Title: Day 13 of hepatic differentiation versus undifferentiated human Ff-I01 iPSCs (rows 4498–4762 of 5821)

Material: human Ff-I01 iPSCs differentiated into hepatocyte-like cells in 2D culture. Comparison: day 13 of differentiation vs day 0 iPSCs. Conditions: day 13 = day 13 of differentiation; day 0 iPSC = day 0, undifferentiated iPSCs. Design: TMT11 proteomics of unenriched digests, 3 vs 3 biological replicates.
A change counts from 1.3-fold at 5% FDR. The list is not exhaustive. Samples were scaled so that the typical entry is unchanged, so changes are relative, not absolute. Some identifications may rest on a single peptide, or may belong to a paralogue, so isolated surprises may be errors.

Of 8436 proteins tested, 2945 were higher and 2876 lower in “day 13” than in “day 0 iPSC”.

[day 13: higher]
Mitoguardin 2 (MIGA2): 1.8x, 3/3 agree; Filamin-C (FLNC): 1.8x, 3/3 agree; Uncharacterized protein C19orf47 (C19orf47): 1.8x, 3/3 agree; Protein CASP (CUX1): 1.8x, 3/3 agree; Zinc finger protein 493 (ZNF493): 1.8x, 3/3 agree; Conserved oligomeric Golgi complex subunit 8 (COG8): 1.8x, 3/3 agree; Myotubularin-related protein 5 (SBF1): 1.8x, 3/3 agree; Protein FAM234A (FAM234A): 1.8x, 3/3 agree; Prohibitin 1 (PHB1): 1.8x, 3/3 agree; NAD kinase 2, mitochondrial (NADK2): 1.8x, 3/3 agree.
Protein-associating with the carboxyl-terminal domain of ezrin (SCYL3): 1.8x, 3/3 agree; Adenylate kinase 2, mitochondrial (AK2): 1.8x, 3/3 agree; Rho family-interacting cell polarization regulator 1 (RIPOR1): 1.8x, 3/3 agree; Dehydrogenase/reductase SDR family member 4 (DHRS4): 1.8x, 3/3 agree; NADH dehydrogenase [ubiquinone] flavoprotein 2, mitochondrial (NDUFV2): 1.8x, 3/3 agree; ATP synthase peripheral stalk subunit d, mitochondrial (ATP5PD): 1.8x, 3/3 agree; Synaptophysin-like protein 1 (SYPL1): 1.8x, 3/3 agree; Dihydrolipoyl dehydrogenase, mitochondrial (DLD): 1.8x, 3/3 agree; Transmembrane protein 33 (TMEM33): 1.8x, 3/3 agree; Sec1 family domain-containing protein 1 (SCFD1): 1.8x, 3/3 agree.
Carbohydrate sulfotransferase 14 (CHST14): 1.8x, 3/3 agree; Prostaglandin reductase 1 (PTGR1): 1.8x, 3/3 agree; Glycosyltransferase 8 domain-containing protein 1 (GLT8D1): 1.8x, 3/3 agree; Tripartite motif-containing protein 3 (TRIM3): 1.8x, 3/3 agree; Ras-related C3 botulinum toxin substrate 1 (RAC1): 1.8x, 3/3 agree; Band 4.1-like protein 4A (EPB41L4A): 1.8x, 2/2 agree; Peptidyl-tRNA hydrolase (PTRH1): 1.8x, 3/3 agree; Hydroxyacyl-coenzyme A dehydrogenase, mitochondrial (HADH): 1.8x, 3/3 agree; Choline transporter-like protein 1 (SLC44A1): 1.8x, 3/3 agree; UAP56-interacting factor (FYTTD1): 1.8x, 3/3 agree.
Dyslexia-associated protein KIAA0319-like protein (KIAA0319L): 1.8x, 3/3 agree; Nuclear receptor subfamily 2 group F member 6 (NR2F6): 1.8x, 3/3 agree; Myelin protein zero-like protein 1 (MPZL1): 1.8x, 3/3 agree; TSC22 domain family protein 2 (TSC22D2): 1.8x, 3/3 agree; Bcl-2-like protein 13 (BCL2L13): 1.8x, 3/3 agree; NADH dehydrogenase [ubiquinone] 1 beta subcomplex subunit 9 (NDUFB9): 1.8x, 3/3 agree; NAD-dependent protein deacetylase sirtuin-3, mitochondrial (SIRT3): 1.8x, 3/3 agree; Kelch repeat and BTB domain-containing protein 11 (KBTBD11): 1.8x, 3/3 agree; Mitofusin-2 (MFN2): 1.8x, 3/3 agree; Dehydrodolichyl diphosphate synthase complex subunit DHDDS (DHDDS): 1.8x, 3/3 agree.
HLA class I histocompatibility antigen, C alpha chain (HLA-C): 1.8x, 3/3 agree; Cytochrome b-c1 complex subunit 1, mitochondrial (UQCRC1): 1.8x, 3/3 agree; Delta-1-pyrroline-5-carboxylate synthase (ALDH18A1): 1.8x, 3/3 agree; Methionine aminopeptidase 1D, mitochondrial (METAP1D): 1.8x, 3/3 agree; Torsin-1A (TOR1A): 1.8x, 3/3 agree; Putative PIP5K1A and PSMD4-like protein (PIPSL): 1.8x, 3/3 agree; Large ribosomal subunit protein uL23m (MRPL23): 1.8x, 3/3 agree; ATP synthase F(1) complex subunit delta, mitochondrial (ATP5F1D): 1.8x, 3/3 agree; NADH dehydrogenase [ubiquinone] flavoprotein 3, mitochondrial (NDUFV3): 1.8x, 3/3 agree; Protein EOLA2 (EOLA2): 1.8x, 3/3 agree.
Homeobox and leucine zipper protein Homez (HOMEZ): 1.8x, 3/3 agree; Protein FAM13A (FAM13A): 1.8x, 3/3 agree; Exocyst complex component 8 (EXOC8): 1.8x, 3/3 agree; Zinc finger FYVE domain-containing protein 9 (ZFYVE9): 1.8x, 3/3 agree; Octanoyl-[acyl-carrier-protein]:protein N-octanoyltransferase LIPT2, mitochondrial (LIPT2): 1.8x, 3/3 agree; Mitochondrial Rho GTPase 1 (RHOT1): 1.8x, 3/3 agree; ATP-dependent zinc metalloprotease YME1L1 (YME1L1): 1.8x, 3/3 agree; 39S ribosomal protein L48, mitochondrial (MRPL48): 1.8x, 3/3 agree; Cell division control protein 42 homolog (CDC42): 1.8x, 3/3 agree; Magnesium transporter MRS2 homolog, mitochondrial (MRS2): 1.8x, 2/2 agree.
E3 ubiquitin-protein ligase TRIM23 (TRIM23): 1.8x, 3/3 agree; Methylcrotonoyl-CoA carboxylase subunit alpha, mitochondrial (MCCC1): 1.8x, 3/3 agree; Pleckstrin homology-like domain family A member 3 (PHLDA3): 1.8x, 3/3 agree; Procollagen galactosyltransferase 2 (COLGALT2): 1.8x, 3/3 agree; Latrophilin-2 (ADGRL2): 1.8x, 3/3 agree; Cerebellar degeneration-related protein 2 (CDR2): 1.8x, 3/3 agree; Two pore calcium channel protein 1 (TPCN1): 1.8x, 3/3 agree; Major vault protein (MVP): 1.8x, 3/3 agree; Putative divalent cation/proton antiporter TMEM165 (TMEM165): 1.8x, 3/3 agree; Ras-related protein Rab-11B (RAB11B): 1.8x, 3/3 agree.
Dedicator of cytokinesis protein 4 (DOCK4): 1.8x, 3/3 agree; H(+)/Cl(-) exchange transporter 7 (CLCN7): 1.8x, 3/3 agree; Zinc finger and BTB domain-containing protein 40 (ZBTB40): 1.8x, 3/3 agree; ATP synthase F(1) complex subunit gamma, mitochondrial (ATP5F1C): 1.8x, 3/3 agree; Serine palmitoyltransferase 2 (SPTLC2): 1.8x, 3/3 agree; Brefeldin A-inhibited guanine nucleotide-exchange protein 2 (ARFGEF2): 1.8x, 3/3 agree; Mitochondrial import inner membrane translocase subunit Tim9 (TIMM9): 1.8x, 3/3 agree; Bridging integrator 3 (BIN3): 1.8x, 3/3 agree; Inorganic pyrophosphatase 2, mitochondrial (PPA2): 1.8x, 3/3 agree; H(+)/Cl(-) exchange transporter 6 (CLCN6): 1.8x, 3/3 agree.
WD repeat-containing protein 55 (WDR55): 1.8x, 3/3 agree; Non-histone chromosomal protein HMG-14 (HMGN1): 1.8x, 3/3 agree; FHF complex subunit HOOK interacting protein 2A (FHIP2A): 1.8x, 3/3 agree; Capping protein inhibiting regulator of actin dynamics (KIAA1211): 1.8x, 3/3 agree; Receptor tyrosine-protein kinase erbB-2 (ERBB2): 1.8x, 3/3 agree; Zinc finger and SCAN domain-containing protein 25 (ZSCAN25): 1.8x, 3/3 agree; Deoxyribonuclease-2-alpha (DNASE2): 1.8x, 3/3 agree; Pleckstrin homology domain-containing family A member 6 (PLEKHA6): 1.7x, 3/3 agree; PRA1 family protein 2 (PRAF2): 1.7x, 3/3 agree; Beta-actin-like protein 2 (ACTBL2): 1.7x, 3/3 agree.
RNA binding motif protein, X-linked-like-1 (RBMXL1): 1.7x, 3/3 agree; ADP/ATP translocase 1 (SLC25A4): 1.7x, 3/3 agree; Sodium/hydrogen exchanger 6 (SLC9A6): 1.7x, 3/3 agree; Glycerophosphodiester phosphodiesterase 1 (GDE1): 1.7x, 3/3 agree; Isoaspartyl peptidase/L-asparaginase (ASRGL1): 1.7x, 3/3 agree; Sideroflexin-2 (SFXN2): 1.7x, 3/3 agree; Plasma protease C1 inhibitor (SERPING1): 1.7x, 3/3 agree; V-type proton ATPase subunit E 1 (ATP6V1E1): 1.7x, 3/3 agree; GRIP and coiled-coil domain-containing protein 1 (GCC1): 1.7x, 3/3 agree; Ladinin-1 (LAD1): 1.7x, 3/3 agree.
Cytochrome P450 4F3 (CYP4F3): 1.7x, 3/3 agree; Ribosome quality control complex subunit TCF25 (TCF25): 1.7x, 3/3 agree; NADH dehydrogenase [ubiquinone] 1 beta subcomplex subunit 6 (NDUFB6): 1.7x, 3/3 agree; Synaptic vesicle membrane protein VAT-1 homolog (VAT1): 1.7x, 3/3 agree; Long-chain fatty acid transport protein 1 (SLC27A1): 1.7x, 3/3 agree; Amyloid beta A4 precursor protein-binding family B member 2 (APBB2): 1.7x, 3/3 agree; Fidgetin-like protein 2 (FIGNL2): 1.7x, 3/3 agree; Fumarate hydratase, mitochondrial (FH): 1.7x, 3/3 agree; NADH dehydrogenase [ubiquinone] 1 alpha subcomplex subunit 3 (NDUFA3): 1.7x, 3/3 agree; Lysocardiolipin acyltransferase 1 (LCLAT1): 1.7x, 3/3 agree.
Thioredoxin domain-containing protein 12 (TXNDC12): 1.7x, 3/3 agree; Bromodomain and PHD finger-containing protein 3 (BRPF3): 1.7x, 3/3 agree; Protein rogdi homolog (ROGDI): 1.7x, 3/3 agree; Band 4.1-like protein 5 (EPB41L5): 1.7x, 3/3 agree; 5'-3' exonuclease PLD3 (PLD3): 1.7x, 3/3 agree; NADH dehydrogenase [ubiquinone] 1 beta subcomplex subunit 11, mitochondrial (NDUFB11): 1.7x, 3/3 agree; Ataxin-1-like (ATXN1L): 1.7x, 3/3 agree; Gasdermin-E (GSDME): 1.7x, 3/3 agree; Protoporphyrinogen oxidase (PPOX): 1.7x, 3/3 agree; Thioredoxin reductase 2, mitochondrial (TXNRD2): 1.7x, 3/3 agree.
Rhomboid-related protein 4 (RHBDD1): 1.7x, 3/3 agree; Protein phosphatase 1 regulatory subunit 16A (PPP1R16A): 1.7x, 3/3 agree; NAD-dependent protein deacetylase sirtuin-7 (SIRT7): 1.7x, 3/3 agree; Epithelial splicing regulatory protein 2 (ESRP2): 1.7x, 3/3 agree; Quinone oxidoreductase (CRYZ): 1.7x, 3/3 agree; Sec1 family domain-containing protein 2 (SCFD2): 1.7x, 3/3 agree; Fibroblast growth factor receptor 2 (FGFR2): 1.7x, 3/3 agree; Ankyrin repeat domain-containing protein 50 (ANKRD50): 1.7x, 3/3 agree; Glycerol-3-phosphate acyltransferase 4 (GPAT4): 1.7x, 3/3 agree; 5-formyltetrahydrofolate cyclo-ligase (MTHFS): 1.7x, 3/3 agree.
Serpin B6 (SERPINB6): 1.7x, 3/3 agree; ATP synthase peripheral stalk subunit b, mitochondrial (ATP5PB): 1.7x, 3/3 agree.

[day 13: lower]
Na(+)/H(+) exchange regulatory cofactor NHE-RF2 (NHERF2): 1.6x, 3/3 agree; Ras suppressor protein 1 (RSU1): 1.6x, 3/3 agree; CCAAT/enhancer-binding protein zeta (CEBPZ): 1.6x, 3/3 agree; PRKCA-binding protein (PICK1): 1.6x, 3/3 agree; Transcription intermediary factor 1-beta (TRIM28): 1.6x, 3/3 agree; BTB/POZ domain-containing protein KCTD3 (KCTD3): 1.6x, 3/3 agree; Zinc finger protein 143 (ZNF143): 1.6x, 3/3 agree; snRNA-activating protein complex subunit 4 (SNAPC4): 1.6x, 3/3 agree; Structural maintenance of chromosomes protein 1A (SMC1A): 1.6x, 3/3 agree; Bifunctional peptidase and arginyl-hydroxylase JMJD5 (KDM8): 1.6x, 3/3 agree; Protein PAXX (PAXX): 1.6x, 3/3 agree; tRNA wybutosine-synthesizing protein 5 (TYW5): 1.6x, 3/3 agree; Gamma-tubulin complex component 2 (TUBGCP2): 1.6x, 3/3 agree; Interferon regulatory factor 2-binding protein 1 (IRF2BP1): 1.6x, 3/3 agree; Cytoplasmic dynein 1 intermediate chain 2 (DYNC1I2): 1.6x, 3/3 agree; Heat shock cognate 71 kDa protein (HSPA8): 1.6x, 3/3 agree; Superkiller complex protein 2 (SKIC2): 1.6x, 3/3 agree.
Spindlin-1 (SPIN1): 1.6x, 3/3 agree; F-box/LRR-repeat protein 12 (FBXL12): 1.6x, 3/3 agree; Dipeptidyl peptidase 9 (DPP9): 1.6x, 3/3 agree; tRNA-dihydrouridine(20) synthase (DUS2): 1.6x, 3/3 agree; Eukaryotic translation initiation factor 3 subunit J (EIF3J): 1.6x, 3/3 agree; RanBP2-like and GRIP domain-containing protein 3 (RGPD3): 1.6x, 3/3 agree; Transcription elongation factor B polypeptide 2 (TCEB2): 1.6x, 3/3 agree; Eukaryotic translation initiation factor 3 subunit C (EIF3C): 1.6x, 3/3 agree; Proteasome subunit alpha type-1 (PSMA1): 1.6x, 3/3 agree; Mitochondrial protein C2orf69 (C2orf69): 1.6x, 3/3 agree; Mannose-1-phosphate guanylyltransferase catalytic subunit beta (GMPPB): 1.6x, 3/3 agree; Solute carrier family 22 member 17 (SLC22A17): 1.6x, 3/3 agree; WASH complex subunit CCDC53 (CCDC53): 1.6x, 3/3 agree; DNA-directed RNA polymerase I subunit RPA2 (POLR1B): 1.6x, 3/3 agree; Cytosolic iron-sulfur assembly component 2A (CIAO2A): 1.6x, 3/3 agree; Clustered mitochondria protein homolog (CLUH): 1.6x, 3/3 agree; Nonsense-mediated mRNA decay factor SMG8 (SMG8): 1.6x, 3/3 agree.
Histone H1.10 (H1-10): 1.6x, 3/3 agree; Small ribosomal subunit protein uS15 (RPS13): 1.6x, 3/3 agree; 26S proteasome regulatory subunit 6B (PSMC4): 1.6x, 3/3 agree; DnaJ homolog subfamily C member 21 (DNAJC21): 1.6x, 3/3 agree; Trafficking protein particle complex subunit 2-like protein (TRAPPC2L): 1.6x, 3/3 agree; Serine/threonine-protein phosphatase 2A 65 kDa regulatory subunit A beta isoform (PPP2R1B): 1.6x, 3/3 agree; 60S ribosomal protein L18 (RPL18): 1.6x, 3/3 agree; Thioredoxin domain-containing protein 17 (TXNDC17): 1.6x, 3/3 agree; Protein PML (PML): 1.6x, 3/3 agree; Centrosomal protein of 131 kDa (CEP131): 1.6x, 3/3 agree; Endothelial differentiation-related factor 1 (EDF1): 1.6x, 3/3 agree; RalA-binding protein 1 (RALBP1): 1.6x, 3/3 agree; SH2/SH3 adapter protein NCK1 (NCK1): 1.6x, 3/3 agree; 26S proteasome regulatory subunit 10B (PSMC6): 1.6x, 3/3 agree; Phosphatidylinositol 3-kinase catalytic subunit type 3 (PIK3C3): 1.6x, 3/3 agree; Transcription factor GATA-4 (GATA4): 1.6x, 3/3 agree; Methylcytosine dioxygenase TET1 (TET1): 1.6x, 3/3 agree.
Serine/threonine-protein kinase tousled-like 2 (TLK2): 1.6x, 3/3 agree; Cytoplasmic 60S subunit biogenesis factor ZNF622 (ZNF622): 1.6x, 3/3 agree; Charged multivesicular body protein 3 (CHMP3): 1.6x, 3/3 agree; Zinc finger protein 217 (ZNF217): 1.6x, 3/3 agree; Histone-lysine N-methyltransferase NSD2 (NSD2): 1.6x, 3/3 agree; Large ribosomal subunit protein eL22 (RPL22): 1.6x, 3/3 agree; Transcription initiation factor IIA subunit 2 (GTF2A2): 1.6x, 3/3 agree; Rho guanine nucleotide exchange factor 7 (ARHGEF7): 1.6x, 3/3 agree; Huntingtin (HTT): 1.6x, 3/3 agree; Glycogen synthase kinase-3 alpha (GSK3A): 1.6x, 3/3 agree; Adenylyl cyclase-associated protein 1 (CAP1): 1.6x, 3/3 agree; Type I inositol 3,4-bisphosphate 4-phosphatase (INPP4A): 1.6x, 3/3 agree; Density-regulated protein (DENR): 1.6x, 3/3 agree; Tubulin-specific chaperone cofactor E-like protein (TBCEL): 1.6x, 3/3 agree; BAG family molecular chaperone regulator 5 (BAG5): 1.6x, 3/3 agree; Exosome complex component RRP40 (EXOSC3): 1.6x, 3/3 agree; 26S proteasome non-ATPase regulatory subunit 14 (PSMD14): 1.6x, 3/3 agree.
Activating signal cointegrator 1 complex subunit 3 (ASCC3): 1.6x, 3/3 agree; Centrosomal protein of 112 kDa (CEP112): 1.6x, 3/3 agree; Nuclear pore complex protein Nup133 (NUP133): 1.6x, 3/3 agree; Chromodomain Y-like protein (CDYL): 1.6x, 3/3 agree; CCAAT/enhancer-binding protein beta (CEBPB): 1.6x, 3/3 agree; Protein phosphatase 1 regulatory subunit 7 (PPP1R7): 1.6x, 3/3 agree; Ribosome production factor 1 (RPF1): 1.6x, 3/3 agree; 28S rRNA (cytosine-C(5))-methyltransferase (NSUN5): 1.6x, 3/3 agree; Proline-rich protein PRCC (PRCC): 1.6x, 3/3 agree; Uncharacterized protein C1orf198 (C1orf198): 1.6x, 3/3 agree; Biorientation of chromosomes in cell division protein 1-like 1 (BOD1L1): 1.6x, 3/3 agree; Kynurenine--oxoglutarate transaminase 3 (KYAT3): 1.6x, 3/3 agree; MOB-like protein phocein (MOB4): 1.6x, 3/3 agree; WD repeat-containing protein 43 (WDR43): 1.6x, 3/3 agree; Aryl hydrocarbon receptor nuclear translocator (ARNT): 1.6x, 3/3 agree; Negative elongation factor C/D (TH1L): 1.6x, 3/3 agree; Echinoderm microtubule-associated protein-like 3 (EML3): 1.6x, 3/3 agree.
Fermitin family homolog 2 (FERMT2): 1.6x, 3/3 agree; Melanoma-associated antigen D2 (MAGED2): 1.6x, 3/3 agree; Syntaxin-10 (STX10): 1.6x, 2/2 agree; Serine/arginine-rich splicing factor 11 (SRSF11): 1.6x, 3/3 agree; Eukaryotic translation initiation factor 2A (EIF2A): 1.6x, 3/3 agree; Dynamin-1-like protein (DNM1L): 1.6x, 3/3 agree; Acireductone dioxygenase (ADI1): 1.6x, 3/3 agree; NF-kappa-B inhibitor beta (NFKBIB): 1.6x, 3/3 agree; tRNA 2'-phosphotransferase 1 (TRPT1): 1.6x, 3/3 agree; Negative elongation factor B (NELFB): 1.6x, 3/3 agree; Nucleoredoxin (NXN): 1.6x, 3/3 agree; U3 small nucleolar RNA-associated protein NOL7 (NOL7): 1.6x, 3/3 agree; Eukaryotic translation initiation factor 1A, Y-chromosomal (EIF1AY): 1.6x, 3/3 agree; Calcium homeostasis endoplasmic reticulum protein (CHERP): 1.6x, 3/3 agree; Polyadenylate-binding protein-interacting protein 1 (PAIP1): 1.6x, 3/3 agree; Serine/threonine-protein kinase PAK 2 (PAK2): 1.6x, 3/3 agree; U1 small nuclear ribonucleoprotein A (SNRPA): 1.6x, 3/3 agree.
Ribosomal RNA small subunit methyltransferase NEP1 (EMG1): 1.6x, 3/3 agree; Exosome complex component CSL4 (EXOSC1): 1.6x, 3/3 agree; Fructose-bisphosphate aldolase C (ALDOC): 1.6x, 3/3 agree; U3 small nucleolar ribonucleoprotein protein MPP10 (MPHOSPH10): 1.6x, 3/3 agree; Nuclear pore complex protein Nup205 (NUP205): 1.6x, 3/3 agree; Probable ATP-dependent RNA helicase DDX47 (DDX47): 1.6x, 3/3 agree; Zinc finger MYM-type protein 4 (ZMYM4): 1.6x, 3/3 agree; DNA-directed RNA polymerase III subunit RPC2 (POLR3B): 1.6x, 3/3 agree; Gamma-tubulin complex component 6 (TUBGCP6): 1.6x, 3/3 agree; 26S proteasome non-ATPase regulatory subunit 6 (PSMD6): 1.6x, 3/3 agree; Nuclear pore complex protein Nup50 (NUP50): 1.6x, 3/3 agree; UPF0538 protein C2orf76 (C2orf76): 1.6x, 3/3 agree; Protein argonaute-1 (AGO1): 1.6x, 3/3 agree; Intron Large complex component GCFC2 (GCFC2): 1.6x, 3/3 agree; Heterogeneous nuclear ribonucleoprotein L-like (HNRNPLL): 1.6x, 3/3 agree; Protein SSXT (SS18): 1.6x, 3/3 agree; Vacuolar protein sorting-associated protein VTA1 homolog (VTA1): 1.6x, 3/3 agree.
La-related protein 1 (LARP1): 1.6x, 3/3 agree; Proteasome subunit beta type-3 (PSMB3): 1.6x, 3/3 agree; Cap-specific mRNA (nucleoside-2'-O-)-methyltransferase 1 (CMTR1): 1.6x, 3/3 agree; CCA tRNA nucleotidyltransferase 1, mitochondrial (TRNT1): 1.6x, 3/3 agree; 2-aminoethanethiol dioxygenase (ADO): 1.6x, 3/3 agree; Zinc finger protein 24 (ZNF24): 1.6x, 3/3 agree; CWF19-like protein 2 (CWF19L2): 1.6x, 3/3 agree; Peptidyl-prolyl cis-trans isomerase FKBP3 (FKBP3): 1.6x, 3/3 agree; GATOR2 complex protein WDR59 (WDR59): 1.6x, 3/3 agree; Gigaxonin (GAN): 1.6x, 3/3 agree; Cytochrome c oxidase assembly factor 1 homolog (COA1): 1.6x, 3/3 agree; U3 small nucleolar RNA-associated protein 18 homolog (UTP18): 1.6x, 3/3 agree; WD repeat-containing protein 36 (WDR36): 1.6x, 3/3 agree; Protein S100-A11 (S100A11): 1.6x, 3/3 agree.